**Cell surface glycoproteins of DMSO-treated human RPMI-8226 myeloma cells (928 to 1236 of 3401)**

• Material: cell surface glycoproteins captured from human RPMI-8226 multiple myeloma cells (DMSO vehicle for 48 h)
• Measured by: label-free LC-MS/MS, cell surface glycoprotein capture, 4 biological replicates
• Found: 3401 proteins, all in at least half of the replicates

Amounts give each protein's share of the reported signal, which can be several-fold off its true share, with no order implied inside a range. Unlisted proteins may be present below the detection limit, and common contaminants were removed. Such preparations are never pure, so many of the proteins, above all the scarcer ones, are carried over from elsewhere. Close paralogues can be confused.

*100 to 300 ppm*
symbol,protein,annotated in
ABCD3,ATP-binding cassette sub-family D member 3,peroxisome
ABHD12,Lysophosphatidylserine lipase ABHD12,endoplasmic reticulum
ACTL6A,Actin-like protein 6A,nucleus
AP3M1,AP-3 complex subunit mu-1,Golgi and cytoplasmic vesicle membrane
ASNS,Asparagine synthetase [glutamine-hydrolyzing],
CARMIL1,F-actin-uncapping protein LRRC16A,cytoplasm and cytoskeleton
CARMIL2,"Capping protein, Arp2/3 and myosin-I linker protein 2",cytoplasm and cytoskeleton
CHAMP1,Chromosome alignment-maintaining phosphoprotein 1,nucleus and chromosome
CNP,"2',3'-cyclic-nucleotide 3'-phosphodiesterase",membrane and melanosome
CTBP1,C-terminal-binding protein 1,cytoplasm and nucleus
CTR9,RNA polymerase-associated protein CTR9 homolog,nucleus
DCXR,L-xylulose reductase,membrane
DDB1,DNA damage-binding protein 1,cytoplasm and nucleus
DDX46,Probable ATP-dependent RNA helicase DDX46,nucleus and cajal body
DNAJA3,"DnaJ homolog subfamily A member 3, mitochondrial",mitochondrion and cytoplasm
DNM2,Dynamin-2,cytoplasm and cytoskeleton
EIF3L,Eukaryotic translation initiation factor 3 subunit L,cytoplasm
ELOB,Elongin-B,nucleus
GPAA1,GPI-anchor transamidase component GPAA1,endoplasmic reticulum
IPO7,Importin-7,cytoplasm and nucleus
IPO9,Importin-9,cytoplasm and nucleus
IRF4,Interferon regulatory factor 4,nucleus and cytoplasm
JAK1,Tyrosine-protein kinase JAK1,endomembrane system
KIAA2013,Uncharacterized protein KIAA2013,membrane
LAMP1,Lysosome-associated membrane glycoprotein 1,lysosome and endosome membrane
LSS,Lanosterol synthase,endoplasmic reticulum
MIA3,Transport and Golgi organization protein 1 homolog,endoplasmic reticulum
MRPL37,Large ribosomal subunit protein mL37,mitochondrion
MTOR,Serine/threonine-protein kinase mTOR,lysosome and endoplasmic reticulum
MYO18A,Unconventional myosin-XVIIIa,Golgi and cytoplasm
NCAPH,Condensin complex subunit 2,nucleus and cytoplasm
NCKAP1L,Nck-associated protein 1-like,cell membrane and cytoplasm
NCSTN,Nicastrin,membrane and cytoplasmic vesicle membrane
NDUFA2,NADH dehydrogenase [ubiquinone] 1 alpha subcomplex subunit 2,mitochondrion
NDUFAB1,"Acyl carrier protein, mitochondrial",mitochondrion
NDUFB9,NADH dehydrogenase [ubiquinone] 1 beta subcomplex subunit 9,mitochondrion
NDUFS4,"NADH dehydrogenase [ubiquinone] iron-sulfur protein 4, mitochondrial",mitochondrion
NOLC1,Nucleolar and coiled-body phosphoprotein 1,nucleus and nucleolus
NPC1,NPC intracellular cholesterol transporter 1,late endosome membrane and lysosome
NTPCR,Cancer-related nucleoside-triphosphatase,
NUP188,Nucleoporin NUP188,nucleus and nuclear pore complex
POLRMT,"DNA-directed RNA polymerase, mitochondrial",mitochondrion
PRNP,Major prion protein,cell membrane and Golgi
PRP4K,Serine/threonine-protein kinase PRP4 homolog,nucleus and chromosome
PRPS2,Ribose-phosphate pyrophosphokinase 2,
PSMA7,Proteasome subunit alpha type-7,cytoplasm and nucleus
PSMD6,26S proteasome non-ATPase regulatory subunit 6,
PTBP1,Polypyrimidine tract-binding protein 1,nucleus
RAD21,Double-strand-break repair protein rad21 homolog,nucleus and chromosome
RALY,RNA-binding protein Raly,nucleus
RBBP7,Histone-binding protein RBBP7,nucleus
RCN2,Reticulocalbin-2,endoplasmic reticulum
RPS17,Small ribosomal subunit protein eS17,cytoplasm and nucleus
RUVBL1,RuvB-like 1,nucleus and nucleoplasm
SACM1L,Phosphatidylinositol-3-phosphatase SAC1,endoplasmic reticulum and Golgi
SEC23B,Protein transport protein Sec23B,cytoplasmic vesicle and copii-coated vesicle membrane
SEPTIN9,Septin-9,cytoplasm and cytoskeleton
SLC26A2,Sulfate transporter,cell membrane and apical cell membrane
SLC33A1,Acetyl-coenzyme A transporter 1,endoplasmic reticulum
SMARCD2,SWI/SNF-related matrix-associated actin-dependent regulator of chromatin subfamily D member 2,nucleus
SUN2,SUN domain-containing protein 2,nucleus and endosome membrane
TBL2,Transducin beta-like protein 2,
TBRG4,FAST kinase domain-containing protein 4,mitochondrion
TMEM237,Transmembrane protein 237,membrane and cell projection
TMX1,Thioredoxin-related transmembrane protein 1,endoplasmic reticulum and mitochondrion
U2AF1/U2AF1L4,Splicing factor U2AF 35 kDa subunit,nucleus
UNC45A,Protein unc-45 homolog A,cytoplasm and perinuclear region
UPF1,Regulator of nonsense transcripts 1,cytoplasm and p-body
USO1,General vesicular transport factor p115,cytoplasm and cytosol
UTP11,Probable U3 small nucleolar RNA-associated protein 11,nucleus and nucleolus
VPS4A,Vacuolar protein sorting-associated protein 4A,late endosome membrane and midbody
ZC3H18,Zinc finger CCCH domain-containing protein 18,nucleus
ZMPSTE24,CAAX prenyl protease 1 homolog,endoplasmic reticulum and nucleus

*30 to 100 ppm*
gene,protein name,annotated in
ABCF1,ATP-binding cassette sub-family F member 1,cytoplasm and nucleus
ABHD16A,Phosphatidylserine lipase ABHD16A,membrane
ACIN1,Apoptotic chromatin condensation inducer in the nucleus,nucleus and nucleoplasm
ACP2,Lysosomal acid phosphatase,lysosome
ADCY3,Adenylate cyclase type 3,cell membrane and cytoplasm
AGPAT5,1-acyl-sn-glycerol-3-phosphate acyltransferase epsilon,endoplasmic reticulum and nucleus
ALDH1B1,"Aldehyde dehydrogenase X, mitochondrial",mitochondrion
ALDH9A1,4-trimethylaminobutyraldehyde dehydrogenase,cytoplasm and cytosol
ALG5,Dolichyl-phosphate beta-glucosyltransferase,endoplasmic reticulum
ALG8,"Dolichyl pyrophosphate Glc1Man9GlcNAc2 alpha-1,3-glucosyltransferase",endoplasmic reticulum
AP1M1,AP-1 complex subunit mu-1,Golgi and cytoplasmic vesicle
AP2A1,AP-2 complex subunit alpha-1,cell membrane and membrane
ARAF,Serine/threonine-protein kinase A-Raf,
ARFGEF2,Brefeldin A-inhibited guanine nucleotide-exchange protein 2,cytoplasm and membrane
ARHGAP45,Rho GTPase-activating protein 45,cytoplasm and cell projection
ARL1,ADP-ribosylation factor-like protein 1,Golgi and membrane
ASCC3,Activating signal cointegrator 1 complex subunit 3,nucleus and cytoplasm
ATG9A,Autophagy-related protein 9A,preautophagosomal structure membrane and cytoplasmic vesicle
ATP6V1A,V-type proton ATPase catalytic subunit A,cytoplasm and cytosol
ATXN2L,Ataxin-2-like protein,membrane and cytoplasm
BCKDHA,"2-oxoisovalerate dehydrogenase subunit alpha, mitochondrial",mitochondrion
BMPR2,Bone morphogenetic protein receptor type-2,cell membrane
BUB3,Mitotic checkpoint protein BUB3,nucleus and chromosome
BYSL,Bystin,cytoplasm and nucleus
C2CD5,C2 domain-containing protein 5,cytoplasmic vesicle membrane and cytoplasm
CAPZA1,F-actin-capping protein subunit alpha-1,cytoplasm and cytoskeleton
CAPZB,F-actin-capping protein subunit beta,cytoplasm and cytoskeleton
CCAR1,Cell division cycle and apoptosis regulator protein 1,cytoplasm and perinuclear region
CD59,CD59 glycoprotein,cell membrane and secreted
CD70,CD70 antigen,cell membrane
CDC5L,Cell division cycle 5-like protein,nucleus and cytoplasm
CERS6,Ceramide synthase 6,endoplasmic reticulum
CHERP,Calcium homeostasis endoplasmic reticulum protein,cytoplasm and perinuclear region
CISD2,CDGSH iron-sulfur domain-containing protein 2,endoplasmic reticulum and mitochondrion
CLIC1,Chloride intracellular channel protein 1,nucleus and cytoplasm
COASY,Bifunctional coenzyme A synthase,cytoplasm and mitochondrion
COPE,Coatomer subunit epsilon,cytoplasm and Golgi
COQ5,"2-methoxy-6-polyprenyl-1,4-benzoquinol methylase, mitochondrial",mitochondrion
CPSF7,Cleavage and polyadenylation specificity factor subunit 7,nucleus and cytoplasm
CSNK2A1/CSNK2A3,Casein kinase II subunit alpha,nucleus
CTSB,Cathepsin B,lysosome and melanosome
DAP3,Small ribosomal subunit protein mS29,mitochondrion
DDX23,Probable ATP-dependent RNA helicase DDX23,nucleus and chromosome
DDX31,ATP-dependent DNA helicase DDX31,nucleus and nucleolus
DIS3,Exosome complex exonuclease RRP44,cytoplasm and nucleus
DNAJC13,DnaJ homolog subfamily C member 13,early endosome and early endosome membrane
DNAJC3,DnaJ homolog subfamily C member 3,endoplasmic reticulum
DNMT1,DNA (cytosine-5)-methyltransferase 1,nucleus
EARS2,"Nondiscriminating glutamyl-tRNA synthetase EARS2, mitochondrial",mitochondrion
ECE1,Endothelin-converting enzyme 1,cell membrane
EIF2B4,Translation initiation factor eIF2B subunit delta,cytoplasm and cytosol
EIF2S3/EIF2S3B,Eukaryotic translation initiation factor 2 subunit 3,cytoplasm and cytosol
EIF5A/EIF5A2/EIF5AL1,Eukaryotic translation initiation factor 5A-1,cytoplasm and nucleus
EMC7,Endoplasmic reticulum membrane protein complex subunit 7,endoplasmic reticulum
EPB41,Protein 4.1,cytoplasm and cytoskeleton
ERLIN1,Erlin-1,endoplasmic reticulum
EXOSC10,Exosome complex component 10,cytoplasm and nucleus
FAM3C,Protein FAM3C,secreted and cytoplasmic vesicle
FAR1,Fatty acyl-CoA reductase 1,peroxisome
FIBP,Acidic fibroblast growth factor intracellular-binding protein,nucleus and endomembrane system
GAPVD1,GTPase-activating protein and VPS9 domain-containing protein 1,membrane and endosome
GATAD2B,Transcriptional repressor p66-beta,nucleus and chromosome
GCDH,"Glutaryl-CoA dehydrogenase, mitochondrial",mitochondrion
GLS,"Glutaminase kidney isoform, mitochondrial",mitochondrion and cytoplasm
GNA13,Guanine nucleotide-binding protein subunit alpha-13,cell membrane and melanosome
GRB2,Growth factor receptor-bound protein 2,nucleus and cytoplasm
GRWD1,Glutamate-rich WD repeat-containing protein 1,nucleus and nucleolus
GTF3C1,General transcription factor 3C polypeptide 1,nucleus
HACD2,Very-long-chain (3R)-3-hydroxyacyl-CoA dehydratase 2,endoplasmic reticulum
HAX1,HCLS1-associated protein X-1,mitochondrion and endoplasmic reticulum
HDAC2,Histone deacetylase 2,nucleus and cytoplasm
HSP90AB2P,Putative heat shock protein HSP 90-beta 2,cytoplasm
IKZF1,DNA-binding protein Ikaros,nucleus and cytoplasm
ILVBL,2-hydroxyacyl-CoA lyase 2,endoplasmic reticulum
INTS1,Integrator complex subunit 1,nucleus
INTS3,Integrator complex subunit 3,nucleus and cytoplasm
INTS7,Integrator complex subunit 7,nucleus and chromosome
IPO4,Importin-4,cytoplasm and nucleus
ITCH,E3 ubiquitin-protein ligase Itchy homolog,cell membrane and cytoplasm
ITGB2,Integrin beta-2,cell membrane and membrane raft
KIDINS220,Kinase D-interacting substrate of 220 kDa,membrane and late endosome
KNTC1,Kinetochore-associated protein 1,cytoplasm and nucleus
LARP1,La-related protein 1,cytoplasm and cytoplasmic granule
LAS1L,Ribosomal biogenesis protein LAS1L,nucleus and nucleolus
LCP1,Plastin-2,cytoplasm and cytoskeleton
LDLR,Low-density lipoprotein receptor,cell membrane and membrane
LETM1,Mitochondrial proton/calcium exchanger protein,mitochondrion
LGALS9,Galectin-9,cytoplasm and nucleus
LGMN,Legumain,lysosome
LMNB2,Lamin-B2,nucleus
LRBA,Lipopolysaccharide-responsive and beige-like anchor protein,cell membrane and endoplasmic reticulum
LUC7L3,Luc7-like protein 3,nucleus
M6PR,Cation-dependent mannose-6-phosphate receptor,lysosome
MAGEC1,Melanoma-associated antigen C1,cytoplasm
MAIP1,"m-AAA protease-interacting protein 1, mitochondrial",mitochondrion
MAN1B1,"Endoplasmic reticulum mannosyl-oligosaccharide 1,2-alpha-mannosidase",endoplasmic reticulum
MAP4,Microtubule-associated protein 4,cytoplasm and cytoskeleton
MBOAT7,Membrane-bound acylglycerophosphatidylinositol O-acyltransferase MBOAT7,endoplasmic reticulum
ME2,"NAD-dependent malic enzyme, mitochondrial",mitochondrion
MEPCE,7SK snRNA methylphosphate capping enzyme,nucleus
MESD,LRP chaperone MESD,endoplasmic reticulum
MGST1,Microsomal glutathione S-transferase 1,endoplasmic reticulum and mitochondrion
MICOS13,MICOS complex subunit MIC13,mitochondrion
MLEC,Malectin,endoplasmic reticulum
MRPL15,Large ribosomal subunit protein uL15m,mitochondrion
MRPL3,Large ribosomal subunit protein uL3m,mitochondrion
MRPL4,Large ribosomal subunit protein uL4m,mitochondrion
MRPL43,Large ribosomal subunit protein mL43,mitochondrion
MRPL9,Large ribosomal subunit protein bL9m,mitochondrion
MRPS15,Small ribosomal subunit protein uS15m,mitochondrion
MRPS22,Small ribosomal subunit protein mS22,mitochondrion
MSTO1,Protein misato homolog 1,mitochondrion and cytoplasm
MTHFD2,"Bifunctional methylenetetrahydrofolate dehydrogenase/cyclohydrolase, mitochondrial",mitochondrion
MTREX,Exosome RNA helicase MTR4,nucleus and nucleoplasm
MTX1,Metaxin-1,membrane and mitochondrion
MUC21,Mucin-21,cell membrane
MYCBP2,E3 ubiquitin-protein ligase MYCBP2,nucleus and cell projection
MYO1D,Unconventional myosin-Id,cytoplasm and perikaryon
NCAPD2,Condensin complex subunit 1,nucleus and cytoplasm
NCAPG,Condensin complex subunit 3,nucleus and cytoplasm
NCR3LG1,Natural cytotoxicity triggering receptor 3 ligand 1,cell membrane
NDUFAF2,NADH dehydrogenase [ubiquinone] 1 alpha subcomplex assembly factor 2,mitochondrion
NDUFB5,"NADH dehydrogenase [ubiquinone] 1 beta subcomplex subunit 5, mitochondrial",mitochondrion
NDUFB6,NADH dehydrogenase [ubiquinone] 1 beta subcomplex subunit 6,mitochondrion
NDUFB8,"NADH dehydrogenase [ubiquinone] 1 beta subcomplex subunit 8, mitochondrial",mitochondrion
NDUFS7,"NADH dehydrogenase [ubiquinone] iron-sulfur protein 7, mitochondrial",mitochondrion
NHP2,H/ACA ribonucleoprotein complex subunit 2,nucleus and nucleolus
NIPSNAP2,Protein NipSnap homolog 2,mitochondrion
NOB1,RNA-binding protein NOB1,nucleus
NOL9,Polynucleotide 5'-hydroxyl-kinase NOL9,nucleus and nucleolus
NOM1,Nucleolar MIF4G domain-containing protein 1,nucleus and nucleolus
NOP10,H/ACA ribonucleoprotein complex subunit 3,nucleus and nucleolus
NUDC,Nuclear migration protein nudC,cytoplasm and cytoskeleton
PCID2,PCI domain-containing protein 2,cytoplasm and nucleus
PDIA5,Protein disulfide-isomerase A5,endoplasmic reticulum
PKP2,Plakophilin-2,nucleus and cell junction
PLOD1,"Procollagen-lysine,2-oxoglutarate 5-dioxygenase 1",rough endoplasmic reticulum membrane
PLXNC1,Plexin-C1,membrane
PNN,Pinin,nucleus and cell junction
PNO1,RNA-binding protein PNO1,nucleus and nucleolus
POLD1,DNA polymerase delta catalytic subunit,nucleus
POLR1A,DNA-directed RNA polymerase I subunit RPA1,nucleus and nucleolus
PPP1CA,Serine/threonine-protein phosphatase PP1-alpha catalytic subunit,cytoplasm and nucleus
PPP6C,Serine/threonine-protein phosphatase 6 catalytic subunit,mitochondrion and cytoplasm
PPP6R1,Serine/threonine-protein phosphatase 6 regulatory subunit 1,cytoplasm
PRDX5,"Peroxiredoxin-5, mitochondrial",mitochondrion and cytoplasm
PRDX6,Peroxiredoxin-6,cytoplasm and lysosome
PREB,Guanine nucleotide-exchange factor SEC12,endoplasmic reticulum and nucleus
PRMT1,Protein arginine N-methyltransferase 1,nucleus and nucleoplasm
PRMT5,Protein arginine N-methyltransferase 5,cytoplasm and nucleus
PSMC6,26S proteasome regulatory subunit 10B,cytoplasm and nucleus
PSMD1,26S proteasome non-ATPase regulatory subunit 1,
PSMD11,26S proteasome non-ATPase regulatory subunit 11,nucleus and cytoplasm
PTCD3,Small ribosomal subunit protein mS39,mitochondrion
PTPN1,Tyrosine-protein phosphatase non-receptor type 1,endoplasmic reticulum
PTPRM,Receptor-type tyrosine-protein phosphatase mu,cell membrane
PYGB,"Glycogen phosphorylase, brain form",
RAB5C,Ras-related protein Rab-5C,cell membrane and early endosome membrane
RAB8A,Ras-related protein Rab-8A,cell membrane and Golgi
RANGAP1,Ran GTPase-activating protein 1,cytoplasm and nucleus
RBM15,RNA-binding protein 15,nucleus and nucleoplasm
RBM28,RNA-binding protein 28,nucleus and nucleolus
RFC1,Replication factor C subunit 1,nucleus
RFC3,Replication factor C subunit 3,nucleus
RHOG,Rho-related GTP-binding protein RhoG,cell membrane
RHOT2,Mitochondrial Rho GTPase 2,mitochondrion
ROR1,Inactive tyrosine-protein kinase transmembrane receptor ROR1,membrane and cell projection
RPA1,Replication protein A 70 kDa DNA-binding subunit,nucleus and pml body
RPL35,Large ribosomal subunit protein uL29,cytoplasm
RPL36AL,Ribosomal protein eL42-like,cytoplasm
RPS10,Small ribosomal subunit protein eS10,cytoplasm and nucleus
RRP1B,Ribosomal RNA processing protein 1 homolog B,nucleus and nucleolus
RTCB,RNA-splicing ligase RtcB homolog,nucleus and cytoplasm
RTN4RL2,Reticulon-4 receptor-like 2,cell membrane and membrane raft
RUSF1,RUS family member 1,membrane
S100A6,Protein S100-A6,nucleus and cytoplasm
SCAMP2,Secretory carrier-associated membrane protein 2,Golgi and recycling endosome membrane
SDAD1,Protein SDA1 homolog,nucleus and nucleolus
SF3A1,Splicing factor 3A subunit 1,nucleus
SF3A3,Splicing factor 3A subunit 3,nucleus
SFXN4,Sideroflexin-4,mitochondrion
SIN3A,Paired amphipathic helix protein Sin3a,nucleus and nucleolus
SLC20A1,Sodium-dependent phosphate transporter 1,cell membrane
SLC35E1,Solute carrier family 35 member E1,membrane
SLC39A10,Zinc transporter ZIP10,cell membrane and apical cell membrane
SMPD4,Sphingomyelin phosphodiesterase 4,endoplasmic reticulum and Golgi
SNRPA1,U2 small nuclear ribonucleoprotein A',nucleus
SNRPN/SNRPB,Small nuclear ribonucleoprotein-associated protein N,nucleus
SPINT1,Kunitz-type protease inhibitor 1,secreted and cytoplasm
SPTBN2,"Spectrin beta chain, non-erythrocytic 2",cytoplasm and cytoskeleton
STAG2,Cohesin subunit SA-2,nucleus and chromosome
STAT1,Signal transducer and activator of transcription 1-alpha/beta,cytoplasm and nucleus
STEAP3,Metalloreductase STEAP3,endosome membrane
STIP1,Stress-induced-phosphoprotein 1,cytoplasm and nucleus
SUCLG1,"Succinate--CoA ligase [ADP/GDP-forming] subunit alpha, mitochondrial",mitochondrion
SUN1,SUN domain-containing protein 1,nucleus
SUPT5H,Transcription elongation factor SPT5,nucleus
SYMPK,Symplekin,cytoplasm and cytoskeleton
SYNCRIP,Heterogeneous nuclear ribonucleoprotein Q,cytoplasm and microsome
SYNE3,Nesprin-3,nucleus and rough endoplasmic reticulum
SYNGR2,Synaptogyrin-2,cytoplasmic vesicle membrane and cytoplasmic vesicle
SYPL1,Synaptophysin-like protein 1,cytoplasmic vesicle membrane and melanosome
TAGLN2,Transgelin-2,
TAPBP,Tapasin,endoplasmic reticulum
TARDBP,TAR DNA-binding protein 43,nucleus and cytoplasm
TARS1,"Threonine--tRNA ligase 1, cytoplasmic",cytoplasm
TBL1XR1,F-box-like/WD repeat-containing protein TBL1XR1,nucleus
TELO2,Telomere length regulation protein TEL2 homolog,cytoplasm and membrane
TESC,Calcineurin B homologous protein 3,nucleus and cytoplasm
TIMM50,Mitochondrial import inner membrane translocase subunit TIM50,mitochondrion and nucleus
TLN1,Talin-1,cell projection and ruffle membrane
TMEM161A,Transmembrane protein 161A,membrane
TMEM165,Putative divalent cation/proton antiporter TMEM165,Golgi
TMEM41B,Transmembrane protein 41B,endoplasmic reticulum and endomembrane system
TNFRSF10A,Tumor necrosis factor receptor superfamily member 10A,cell membrane and membrane raft
TNFRSF8,Tumor necrosis factor receptor superfamily member 8,cell membrane and cytoplasm
TNK2,Activated CDC42 kinase 1,cell membrane and nucleus
TOMM40,Mitochondrial import receptor subunit TOM40 homolog,mitochondrion
TRIM4,E3 ubiquitin-protein ligase TRIM4,cytoplasm
TRPM7,Transient receptor potential cation channel subfamily M member 7,cell membrane and cytoplasmic vesicle membrane
UBIAD1,UbiA prenyltransferase domain-containing protein 1,endoplasmic reticulum and Golgi
UCK2,Uridine-cytidine kinase 2,
URB2,Unhealthy ribosome biogenesis protein 2 homolog,nucleus and nucleolus
USP34,Ubiquitin carboxyl-terminal hydrolase 34,
UTP6,U3 small nucleolar RNA-associated protein 6 homolog,nucleus and nucleolus
VAC14,Protein VAC14 homolog,endosome membrane and microsome membrane
VAV1,Proto-oncogene vav,
VPS35,Vacuolar protein sorting-associated protein 35,cytoplasm and membrane
VPS4B,Vacuolar protein sorting-associated protein 4B,late endosome membrane
WDR1,WD repeat-containing protein 1,cytoplasm and cytoskeleton
XRN2,5'-3' exoribonuclease 2,nucleus and nucleolus
YIF1A,Protein YIF1A,endoplasmic reticulum and Golgi
YTHDF2,YTH domain-containing family protein 2,cytoplasm and cytosol
YWHAB,14-3-3 protein beta/alpha,cytoplasm and melanosome
ZC3H11A,Zinc finger CCCH domain-containing protein 11A,nucleus
ZW10,Centromere/kinetochore protein zw10 homolog,cytoplasm and endoplasmic reticulum